LOC_Os11g34190 Expressed protein, Oryza sativa

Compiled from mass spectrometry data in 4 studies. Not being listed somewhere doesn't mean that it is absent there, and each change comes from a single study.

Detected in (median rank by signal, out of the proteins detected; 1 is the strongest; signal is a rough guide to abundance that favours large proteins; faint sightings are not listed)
cultured cells [#1100 of 1900 (1 study)]
leaf (Oryza sativa with Magnaporthe oryzae) [#1600 of 2300 (1 study)]
leaf [#2600 of 4600 (2 studies, 1700 to 3400)]
shoot [#3000 of 4300 (1 study)]